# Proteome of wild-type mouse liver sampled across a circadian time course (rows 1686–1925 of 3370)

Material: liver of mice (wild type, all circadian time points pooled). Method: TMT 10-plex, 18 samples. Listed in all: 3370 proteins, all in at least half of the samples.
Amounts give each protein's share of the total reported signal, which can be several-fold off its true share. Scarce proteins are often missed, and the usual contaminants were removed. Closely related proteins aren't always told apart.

| Rank | Gene | Name | Amount (ppm) | Detected in |
| --- | --- | --- | --- | --- |
| 1686 | Ywhab | 14-3-3 protein beta/alpha | 56 | 18/18 |
| 1687 | Nt5e | 5'-nucleotidase | 56 | 18/18 |
| 1688 | Rbm25 | RNA-binding protein 25 | 56 | 18/18 |
| 1689 | Mrpl1 | Large ribosomal subunit protein uL1m | 56 | 18/18 |
| 1690 | F5 | Coagulation factor V | 56 | 18/18 |
| 1691 | Selenbp1 | Methanethiol oxidase | 56 | 18/18 |
| 1692 | Mapk1 | Mitogen-activated protein kinase 1 | 55 | 18/18 |
| 1693 | Eif3h | Eukaryotic translation initiation factor 3 subunit H | 55 | 18/18 |
| 1694 | Surf1 | Surfeit locus protein 1 | 55 | 18/18 |
| 1695 | Nhlrc3 | NHL repeat-containing protein 3 | 55 | 18/18 |
| 1696 | Fcgrt | IgG receptor FcRn large subunit p51 | 55 | 18/18 |
| 1697 | Gstm3 | Glutathione S-transferase Mu 3 | 55 | 18/18 |
| 1698 | Atrn | Attractin | 54 | 18/18 |
| 1699 | Pycr3 | Pyrroline-5-carboxylate reductase 3 | 54 | 18/18 |
| 1700 | Bnip1 | Vesicle transport protein SEC20 | 54 | 18/18 |
| 1701 | Arl8a | ADP-ribosylation factor-like protein 8A | 54 | 18/18 |
| 1702 | Odr4 | Protein odr-4 homolog | 54 | 18/18 |
| 1703 | Mfn1 | Mitofusin-1 | 54 | 18/18 |
| 1704 | Kars1 | Lysine--tRNA ligase | 54 | 18/18 |
| 1705 | Kif5b | Kinesin-1 heavy chain | 54 | 18/18 |
| 1706 | Pex11g | Peroxisomal membrane protein 11C | 54 | 18/18 |
| 1707 | Capza1 | F-actin-capping protein subunit alpha-1 | 54 | 18/18 |
| 1708 | Rab21 | Ras-related protein Rab-21 | 54 | 18/18 |
| 1709 | Ralb | Ras-related protein Ral-B | 53 | 18/18 |
| 1710 | Arf5 | ADP-ribosylation factor 5 | 53 | 18/18 |
| 1711 | Psma5 | Proteasome subunit alpha type-5 | 53 | 18/18 |
| 1712 | Lpp | Lipoma-preferred partner homolog | 53 | 18/18 |
| 1713 | Dpm1 | Dolichol-phosphate mannosyltransferase subunit 1 | 53 | 18/18 |
| 1714 | Clptm1 | Putative lipid scramblase CLPTM1 | 53 | 18/18 |
| 1715 | Mtfp1 | Mitochondrial fission process protein 1 | 53 | 18/18 |
| 1716 | Tmx2 | Thioredoxin-related transmembrane protein 2 | 53 | 18/18 |
| 1717 | Apoo | MICOS complex subunit Mic26 | 53 | 18/18 |
| 1718 | Psma4 | Proteasome subunit alpha type-4 | 53 | 18/18 |
| 1719 | Rplp1 | Large ribosomal subunit protein P1 | 53 | 18/18 |
| 1720 | Sec24a | Protein transport protein Sec24A | 53 | 18/18 |
| 1721 | Purb | Transcriptional regulator protein Pur-beta | 52 | 18/18 |
| 1722 | Amdhd1 | Probable imidazolonepropionase | 52 | 18/18 |
| 1723 | Acat3 | Acetyl CoA transferase-like protein | 52 | 18/18 |
| 1724 | G3bp1 | Ras GTPase-activating protein-binding protein 1 | 52 | 18/18 |
| 1725 | Mta2 | Metastasis-associated protein MTA2 | 52 | 18/18 |
| 1726 | Akr1c19 | Aldo-keto reductase family 1, member C19 | 52 | 18/18 |
| 1727 | Ddt | D-dopachrome decarboxylase | 52 | 18/18 |
| 1728 | U2af2 | Splicing factor U2AF 65 kDa subunit | 52 | 18/18 |
| 1729 | Ahcyl1/Ahcyl2 | S-adenosylhomocysteine hydrolase-like protein 1 | 52 | 18/18 |
| 1730 | Igfbp2 | Insulin-like growth factor-binding protein 2 | 52 | 18/18 |
| 1731 | Msr1 | Macrophage scavenger receptor types I and II | 52 | 18/18 |
| 1732 | Ermp1 | Endoplasmic reticulum metallopeptidase 1 | 52 | 18/18 |
| 1733 | Pnn | Pinin | 52 | 18/18 |
| 1734 | Ppp2ca/Ppp2cb | Serine/threonine-protein phosphatase 2A catalytic subunit alpha isoform | 52 | 18/18 |
| 1735 | Mrps28 | Small ribosomal subunit protein bS1m | 52 | 18/18 |
| 1736 | Dctn1 | Dynactin subunit 1 | 52 | 18/18 |
| 1737 | Serpinf1 | Pigment epithelium-derived factor | 52 | 18/18 |
| 1738 | Top2b | DNA topoisomerase 2-beta | 52 | 18/18 |
| 1739 | Psmb4 | Proteasome subunit beta type-4 | 52 | 18/18 |
| 1740 | Smu1 | WD40 repeat-containing protein SMU1 | 51 | 18/18 |
| 1741 | S100a11 | Protein S100-A11 | 51 | 18/18 |
| 1742 | Vac14 | Protein VAC14 homolog | 51 | 18/18 |
| 1743 | Cstb | Cystatin-B | 51 | 18/18 |
| 1744 | Ddx21 | Nucleolar RNA helicase 2 | 51 | 18/18 |
| 1745 | Mrpl38 | Large ribosomal subunit protein mL38 | 51 | 18/18 |
| 1746 | Hspb1 | Heat shock protein beta-1 | 51 | 18/18 |
| 1747 | Agt | Angiotensinogen | 51 | 18/18 |
| 1748 | Gnb1 | Guanine nucleotide-binding protein G(I)/G(S)/G(T) subunit beta-1 | 51 | 18/18 |
| 1749 | Stim1 | Stromal interaction molecule 1 | 51 | 18/18 |
| 1750 | Adpgk | ADP-dependent glucokinase | 51 | 18/18 |
| 1751 | Mrpl2 | Large ribosomal subunit protein uL2m | 51 | 18/18 |
| 1752 | Stard10 | START domain-containing protein 10 | 51 | 18/18 |
| 1753 | Pdlim1 | PDZ and LIM domain protein 1 | 51 | 18/18 |
| 1754 | Srsf5 | Serine/arginine-rich splicing factor 5 | 51 | 18/18 |
| 1755 | Arl6ip1 | ADP-ribosylation factor-like protein 6-interacting protein 1 | 50 | 18/18 |
| 1756 | Stx7 | Syntaxin-7 | 50 | 18/18 |
| 1757 | Alg2 | Alpha-1,3/1,6-mannosyltransferase ALG2 | 50 | 18/18 |
| 1758 | Alg9 | Alpha-1,2-mannosyltransferase ALG9 | 50 | 18/18 |
| 1759 | Iba57 | Iron-sulfur cluster assembly factor IBA57, mitochondrial | 50 | 18/18 |
| 1760 | Tmem160 | Transmembrane protein 160 | 50 | 18/18 |
| 1761 | Ank1 | Ankyrin-1 | 50 | 18/18 |
| 1762 | Fcgr2 | Low affinity immunoglobulin gamma Fc region receptor II | 50 | 18/18 |
| 1763 | Dnm1l | Dynamin-1-like protein | 50 | 18/18 |
| 1764 | Fam83h | Protein FAM83H | 50 | 18/18 |
| 1765 | Col4a1 | Collagen alpha-1(IV) chain | 50 | 18/18 |
| 1766 | Golga5 | Golgin subfamily A member 5 | 49 | 18/18 |
| 1767 | Plbd1 | Phospholipase B-like 1 | 49 | 18/18 |
| 1768 | Txnl1 | Thioredoxin-like protein 1 | 49 | 18/18 |
| 1769 | Pds5b | Sister chromatid cohesion protein PDS5 homolog B | 49 | 18/18 |
| 1770 | Ddx3y | ATP-dependent RNA helicase DDX3Y | 49 | 18/18 |
| 1771 | Akap1 | A-kinase anchor protein 1, mitochondrial | 49 | 18/18 |
| 1772 | Smc1a | Structural maintenance of chromosomes protein 1A | 49 | 18/18 |
| 1773 | Ddx19a | ATP-dependent RNA helicase DDX19A | 49 | 18/18 |
| 1774 | Eng | Endoglin | 49 | 18/18 |
| 1775 | Lbr | Delta(14)-sterol reductase LBR | 49 | 18/18 |
| 1776 | Lims1 | LIM and senescent cell antigen-like-containing domain protein 1 | 48 | 18/18 |
| 1777 | Kras | GTPase KRas | 48 | 18/18 |
| 1778 | Rtn4ip1 | NAD(P)H oxidoreductase RTN4IP1, mitochondrial | 48 | 18/18 |
| 1779 | Pgls | 6-phosphogluconolactonase | 48 | 18/18 |
| 1780 | Mgam | Sucrase-isomaltase, intestinal | 48 | 18/18 |
| 1781 | Celf1 | CUGBP Elav-like family member 1 | 48 | 18/18 |
| 1782 | Slc25a45 | Solute carrier family 25 member 45 | 48 | 18/18 |
| 1783 | Atp6v1h | V-type proton ATPase subunit H | 48 | 18/18 |
| 1784 | V9GZG5 | Glutamine synthetase | 48 | 18/18 |
| 1785 | Xylb | Xylulose kinase | 48 | 18/18 |
| 1786 | Esyt2 | Extended synaptotagmin-2 | 48 | 18/18 |
| 1787 | Fam3c | Protein FAM3C | 48 | 18/18 |
| 1788 | Hars2 | Histidine--tRNA ligase, mitochondrial | 47 | 18/18 |
| 1789 | Vars2 | Valine--tRNA ligase, mitochondrial | 47 | 18/18 |
| 1790 | Napg | Gamma-soluble NSF attachment protein | 47 | 18/18 |
| 1791 | Helz2 | 3'-5' exoribonuclease HELZ2 | 47 | 18/18 |
| 1792 | Anxa1 | Annexin A1 | 47 | 18/18 |
| 1793 | Phlda1 | Pleckstrin homology-like domain family A member 1 | 47 | 18/18 |
| 1794 | Abca8b | ABC-type organic anion transporter ABCA8B | 47 | 18/18 |
| 1795 | Mrpl53 | Large ribosomal subunit protein mL53 | 47 | 18/18 |
| 1796 | Impdh2 | Inosine-5'-monophosphate dehydrogenase 2 | 47 | 18/18 |
| 1797 | H3c2 | Histone H3.2 | 46 | 18/18 |
| 1798 | Itgb3 | Integrin beta-3 | 46 | 18/18 |
| 1799 | Prrc1 | Protein PRRC1 | 46 | 18/18 |
| 1800 | Cfi | Complement factor I | 46 | 18/18 |
| 1801 | Scpep1 | Retinoid-inducible serine carboxypeptidase | 46 | 18/18 |
| 1802 | Slc2a9 | Solute carrier family 2, facilitated glucose transporter member 9 | 46 | 18/18 |
| 1803 | Pbld2 | Phenazine biosynthesis-like domain-containing protein 2 | 46 | 18/18 |
| 1804 | Rbmx | RNA-binding motif protein, X chromosome | 46 | 18/18 |
| 1805 | Cyp7a1 | Cytochrome P450 7A1 | 46 | 18/18 |
| 1806 | Vps35 | Vacuolar protein sorting-associated protein 35 | 46 | 18/18 |
| 1807 | Letmd1 | LETM1 domain-containing protein 1 | 46 | 18/18 |
| 1808 | Ccdc90b | Coiled-coil domain-containing protein 90B, mitochondrial | 46 | 18/18 |
| 1809 | Arfgap2 | ADP-ribosylation factor GTPase-activating protein 2 | 46 | 18/18 |
| 1810 | Mgat2 | Alpha-1,6-mannosyl-glycoprotein 2-beta-N-acetylglucosaminyltransferase | 46 | 18/18 |
| 1811 | Crat | Carnitine O-acetyltransferase | 46 | 18/18 |
| 1812 | Pex6 | Peroxisomal ATPase PEX6 | 46 | 18/18 |
| 1813 | Kynu | Kynureninase | 45 | 18/18 |
| 1814 | Masp1 | Mannan-binding lectin serine protease 1 | 45 | 18/18 |
| 1815 | Tubb2a/Tubb2b | Tubulin beta-2A chain | 45 | 18/18 |
| 1816 | Isoc2b | Isochorismatase domain-containing protein 2B | 45 | 18/18 |
| 1817 | Kyat3 | Kynurenine--oxoglutarate transaminase 3 | 45 | 18/18 |
| 1818 | Trappc3 | Trafficking protein particle complex subunit 3 | 45 | 18/18 |
| 1819 | Coq5 | 2-methoxy-6-polyprenyl-1,4-benzoquinol methylase, mitochondrial | 45 | 18/18 |
| 1820 | Lamc1 | Laminin subunit gamma-1 | 45 | 18/18 |
| 1821 | Ttc36 | Tetratricopeptide repeat protein 36 | 45 | 18/18 |
| 1822 | Spg7 | Mitochondrial inner membrane m-AAA protease component paraplegin | 45 | 18/18 |
| 1823 | Aldh16a1 | Aldehyde dehydrogenase family 16 member A1 | 45 | 18/18 |
| 1824 | Clec4g | C-type lectin domain family 4 member G | 45 | 18/18 |
| 1825 | Stx4 | Syntaxin-4 | 44 | 18/18 |
| 1826 | Gars1 | Glycine--tRNA ligase | 44 | 18/18 |
| 1827 | Ptpmt1 | Phosphatidylglycerophosphatase and protein-tyrosine phosphatase 1 | 44 | 18/18 |
| 1828 | Ufl1 | E3 UFM1-protein ligase 1 | 44 | 18/18 |
| 1829 | Pex26 | Peroxisome assembly protein 26 | 44 | 18/18 |
| 1830 | Chuk | Inhibitor of nuclear factor kappa-B kinase subunit alpha | 44 | 18/18 |
| 1831 | Fam210a | Protein FAM210A | 44 | 9/18 |
| 1832 | Tm9sf3 | Transmembrane 9 superfamily member 3 | 44 | 18/18 |
| 1833 | Set | Protein SET | 44 | 18/18 |
| 1834 | Surf4 | Surfeit locus protein 4 | 44 | 18/18 |
| 1835 | Ptges3 | Prostaglandin E synthase 3 | 44 | 18/18 |
| 1836 | Thbs1 | Thrombospondin-1 | 43 | 18/18 |
| 1837 | Ddx6 | Probable ATP-dependent RNA helicase DDX6 | 43 | 18/18 |
| 1838 | Atp6v1c1 | V-type proton ATPase subunit C 1 | 43 | 18/18 |
| 1839 | Chmp1b2/Chmp1b1 | Charged multivesicular body protein 1B2 | 43 | 18/18 |
| 1840 | Gfm2 | Ribosome-releasing factor 2, mitochondrial | 43 | 18/18 |
| 1841 | Ecm1 | Extracellular matrix protein 1 | 43 | 18/18 |
| 1842 | Mrpl18 | Large ribosomal subunit protein uL18m | 43 | 18/18 |
| 1843 | Mbnl1/Mbnl2 | Muscleblind-like protein 1 | 43 | 18/18 |
| 1844 | Coa6 | Cytochrome c oxidase assembly factor 6 homolog | 43 | 18/18 |
| 1845 | Vnn1 | Pantetheinase | 43 | 18/18 |
| 1846 | Farp2 | FERM, ARHGEF and pleckstrin domain-containing protein 2 | 43 | 18/18 |
| 1847 | Cyp4f15 | Cyp4f15 protein | 43 | 18/18 |
| 1848 | Raly | RNA-binding protein Raly | 43 | 18/18 |
| 1849 | Hspb8 | Heat shock protein beta-8 | 43 | 18/18 |
| 1850 | Arf6 | ADP-ribosylation factor 6 | 43 | 18/18 |
| 1851 | Lpgat1 | Acyl-CoA:lysophosphatidylglycerol acyltransferase 1 | 43 | 18/18 |
| 1852 | Rpl22l1 | Ribosomal protein eL22-like 1 | 43 | 18/18 |
| 1853 | Timm21 | Mitochondrial import inner membrane translocase subunit Tim21 | 43 | 18/18 |
| 1854 | Epb41l5 | Band 4.1-like protein 5 | 43 | 18/18 |
| 1855 | Cfap74 | Cilia- and flagella-associated protein 74 | 42 | 18/18 |
| 1856 | Sugct | Succinyl-CoA:glutarate CoA-transferase | 42 | 18/18 |
| 1857 | Slc33a1 | Acetyl-coenzyme A transporter 1 | 42 | 18/18 |
| 1858 | Fdps | Farnesyl pyrophosphate synthase | 42 | 18/18 |
| 1859 | Stx8 | Syntaxin-8 | 42 | 18/18 |
| 1860 | Sigmar1 | Sigma non-opioid intracellular receptor 1 | 42 | 18/18 |
| 1861 | Nucb2 | Nucleobindin-2 | 42 | 18/18 |
| 1862 | Hacd2 | Very-long-chain (3R)-3-hydroxyacyl-CoA dehydratase 2 | 42 | 18/18 |
| 1863 | Slc29a1 | Equilibrative nucleoside transporter 1 | 42 | 18/18 |
| 1864 | Sf3b6 | Splicing factor 3B subunit 6 | 42 | 18/18 |
| 1865 | Bag3 | BAG family molecular chaperone regulator 3 | 41 | 18/18 |
| 1866 | Apoc3 | Apolipoprotein C-III | 41 | 18/18 |
| 1867 | Afg3l1 | Mitochondrial inner membrane m-AAA protease component AFG3L1 | 41 | 18/18 |
| 1868 | Stx12 | Syntaxin-12 | 41 | 18/18 |
| 1869 | Mrpl48 | Large ribosomal subunit protein mL48 | 41 | 18/18 |
| 1870 | Arvcf | Splicing regulator ARVCF | 41 | 18/18 |
| 1871 | Ceacam1 | Cell adhesion molecule CEACAM1 | 41 | 18/18 |
| 1872 | Snx6 | Sorting nexin-6 | 41 | 18/18 |
| 1873 | Chchd4 | Mitochondrial intermembrane space import and assembly protein 40 | 41 | 18/18 |
| 1874 | Acp1 | Low molecular weight phosphotyrosine protein phosphatase | 41 | 18/18 |
| 1875 | Pex1 | Peroxisomal ATPase PEX1 | 41 | 18/18 |
| 1876 | Emc6 | ER membrane protein complex subunit 6 | 41 | 18/18 |
| 1877 | S100a6 | Protein S100-A6 | 41 | 18/18 |
| 1878 | Acot9/Acot10 | Acyl-coenzyme A thioesterase 9, mitochondrial | 41 | 18/18 |
| 1879 | Gstm6 | Glutathione S-transferase Mu 6 | 40 | 18/18 |
| 1880 | Map3k19 | Mitogen-activated protein kinase kinase kinase 19 | 40 | 18/18 |
| 1881 | Dync1i2 | Cytoplasmic dynein 1 intermediate chain 2 | 40 | 18/18 |
| 1882 | Csnk2b | Casein kinase II subunit beta | 40 | 18/18 |
| 1883 | Itga9 | Integrin alpha-9 | 40 | 18/18 |
| 1884 | Mrps18b | Small ribosomal subunit protein mS40 | 40 | 18/18 |
| 1885 | Cnbp | CCHC-type zinc finger nucleic acid binding protein | 40 | 18/18 |
| 1886 | Dhrs3 | Short-chain dehydrogenase/reductase 3 | 40 | 18/18 |
| 1887 | Hccs | Holocytochrome c-type synthase | 40 | 18/18 |
| 1888 | Gosr2 | Golgi SNAP receptor complex member 2 | 40 | 18/18 |
| 1889 | Pafah2 | Platelet-activating factor acetylhydrolase 2, cytoplasmic | 40 | 18/18 |
| 1890 | Rab35 | Ras-related protein Rab-35 | 40 | 18/18 |
| 1891 | Qprt | Nicotinate-nucleotide pyrophosphorylase [carboxylating] | 40 | 18/18 |
| 1892 | Ube2l3 | Ubiquitin-conjugating enzyme E2 L3 | 40 | 18/18 |
| 1893 | Cyp2c68 | Cytochrome P450, family 2, subfamily c, polypeptide 68 | 40 | 18/18 |
| 1894 | Chmp2a | Charged multivesicular body protein 2a | 40 | 18/18 |
| 1895 | Dpt | Dermatopontin | 40 | 18/18 |
| 1896 | Mrps10 | Small ribosomal subunit protein uS10m | 39 | 18/18 |
| 1897 | Scamp3 | Secretory carrier-associated membrane protein 3 | 39 | 18/18 |
| 1898 | Eefsec | Selenocysteine-specific elongation factor | 39 | 18/18 |
| 1899 | Sri | Sorcin | 39 | 18/18 |
| 1900 | Cav1 | Caveolin-1 | 39 | 18/18 |
| 1901 | Iqgap1 | Ras GTPase-activating-like protein IQGAP1 | 39 | 18/18 |
| 1902 | Aldh1a7 | Aldehyde dehydrogenase, cytosolic 1 | 39 | 18/18 |
| 1903 | Sorbs1 | Sorbin and SH3 domain-containing protein 1 | 39 | 18/18 |
| 1904 | Manba | Beta-mannosidase | 39 | 18/18 |
| 1905 | U2af1 | Splicing factor U2AF 35 kDa subunit | 39 | 18/18 |
| 1906 | Tha1 | L-threonine aldolase | 39 | 18/18 |
| 1907 | Ap1g1 | AP-1 complex subunit gamma-1 | 39 | 18/18 |
| 1908 | Dync1li1 | Cytoplasmic dynein 1 light intermediate chain 1 | 39 | 18/18 |
| 1909 | Cgnl1 | Cingulin-like protein 1 | 39 | 18/18 |
| 1910 | Gltpd2 | Glycolipid transfer protein domain-containing protein 2 | 39 | 18/18 |
| 1911 | Pgrmc2 | Membrane-associated progesterone receptor component 2 | 39 | 18/18 |
| 1912 | Rap2b/Rap2a | Ras-related protein Rap-2b | 38 | 18/18 |
| 1913 | C1qc | Complement C1q subcomponent subunit C | 38 | 18/18 |
| 1914 | Hmgn2 | Non-histone chromosomal protein HMG-17 | 38 | 18/18 |
| 1915 | Atic | Bifunctional purine biosynthesis protein ATIC | 38 | 18/18 |
| 1916 | Mrpl27 | Large ribosomal subunit protein bL27m | 38 | 18/18 |
| 1917 | Yes1/Fyn | Tyrosine-protein kinase Yes | 38 | 18/18 |
| 1918 | Ubxn4 | UBX domain-containing protein 4 | 38 | 18/18 |
| 1919 | Phkg2 | Phosphorylase b kinase gamma catalytic chain, liver/testis isoform | 38 | 18/18 |
| 1920 | Plpp3 | Phospholipid phosphatase 3 | 38 | 18/18 |
| 1921 | Mybbp1a | Myb-binding protein 1A | 38 | 18/18 |
| 1922 | Chmp1a | Charged multivesicular body protein 1a | 38 | 18/18 |
| 1923 | Cyp4a14 | Cytochrome P450 4A14 | 38 | 18/18 |
| 1924 | Nubpl | Iron-sulfur cluster transfer protein NUBPL | 37 | 18/18 |
| 1925 | Dcaf8 | DDB1- and CUL4-associated factor 8 | 37 | 18/18 |